# Pfdn1, Prefoldin subunit 1 in Rattus norvegicus

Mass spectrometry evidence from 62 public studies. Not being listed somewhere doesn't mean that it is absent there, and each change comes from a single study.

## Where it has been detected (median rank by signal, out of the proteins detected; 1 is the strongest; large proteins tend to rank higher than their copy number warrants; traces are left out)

- PC12 cells	#930 of 3700 (2 studies, 640 to 1200)
- lung	#1400 of 7600 (2 studies, 1100 to 1700)
- cerebellum molecular layer	#1200 of 5100 (1 study)
- cortical neurons	#990 of 3300 (2 studies, 850 to 1100)
- cardiomyocytes	#1000 of 3500 (2 studies, 750 to 1300)
- right ventricle	#1300 of 5300 (1 study)
- left ventricle	#1300 of 5400 (1 study)
- spermatocytes	#1200 of 4300 (1 study)
- skeletal muscle	#1100 of 3400 (1 study)
- left atrium	#1400 of 5600 (1 study)
- cerebellar white matter	#1300 of 4900 (1 study)
- primitive heart tube	#1600 of 7100 (1 study)
- kidney	#1600 of 6200 (4 studies, 1200 to 1700)
- spermatids	#1300 of 4200 (1 study)
- right atrium	#1500 of 5700 (1 study)
- frontal cortex	#1500 of 5800 (2 studies, 1400 to 1700)
- medial prefrontal cortex	#1400 of 4500 (1 study)
- bronchoalveolar lavage fluid	#690 of 1100 (1 study)
- testis	#1400 of 4400 (2 studies, 1200 to 1500)
- spinal cord	#1800 of 6700 (2 studies, 1600 to 1900)
- visual cortex	#970 of 1900 (1 study)
- bone marrow mesenchymal stromal cells	#1900 of 7300 (1 study)
- INS-1E cells	#1800 of 6300 (2 studies, 950 to 2700)
- glomerulus	#1800 of 6200 (1 study)
- Sertoli cells	#1600 of 4400 (1 study)
- oligodendrocyte precursor cells	#1400 of 3400 (1 study)
- hippocampus	#1600 of 4400 (8 studies, middle half 1300 to 1800)
- cultured neuronal cells	#2000 of 6300 (1 study)
- atrial cardiomyocytes	#1700 of 4400 (1 study)
- kidney tubules	#2000 of 5900 (1 study)
- heart primordium	#2300 of 7200 (1 study)
- cerebral cortex	#1700 of 3900 (1 study)
- neurointermediate lobe of pituitary	#2500 of 7400 (2 studies, 2300 to 2700)
- heart left ventricle	#1700 of 3400 (3 studies, 1100 to 1800)
- liver	#1900 of 4300 (4 studies, 1500 to 2000)
- cardiac fibroblasts	#1600 of 2800 (1 study)
- heart	#2100 of 4600 (5 studies, 1400 to 2200)
- astrocytes	#1800 of 3700 (1 study)
- RCS cells	#1800 of 3400 (1 study)
- brain	#2000 of 3600 (4 studies, 1100 to 2100)
- INS-1 cells	#2300 of 4600 (1 study)
- neocortex	#2000 of 3300 (1 study)
- NR8383 cells	#2800 of 6000 (1 study)
- medial amygdala	#2600 of 4500 (1 study)
- thymus	#2400 of 3800 (1 study)
- trigeminal ganglion	#2900 of 4800 (1 study)
- nucleus accumbens	#3200 of 5900 (2 studies, 1800 to 4600)

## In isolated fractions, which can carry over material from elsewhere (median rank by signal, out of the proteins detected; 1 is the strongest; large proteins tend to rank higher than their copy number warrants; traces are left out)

- INS-1E cells, cytoplasm	#1300 of 6800 (1 study)
- frontal cortex, synaptosomes	#1900 of 6700 (1 study)

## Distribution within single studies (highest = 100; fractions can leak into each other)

- fractions of INS-1E cells: cytoplasm 100, whole 30, nucleus 2, membranes 2

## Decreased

- 3D spheroid culture vs 2D monolayer culture [primary cells from DMBA-induced mammary tumours of female Wistar rats, expanded in culture]: 1.7× (n=5)

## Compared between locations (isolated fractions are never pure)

- defect callus with scaffold vs contralateral bone, diabetic rats, 21 days [femoral bone tissue of rats]: 1.4× higher (n=4)
- cytoplasm vs total lysate [Rattus norvegicus INS-1E cells]: 2.5× higher (n=3)
- membrane fraction vs total lysate [Rattus norvegicus INS-1E cells]: 22× lower (n=3)
- nucleus vs total lysate [Rattus norvegicus INS-1E cells]: 13× lower (n=3)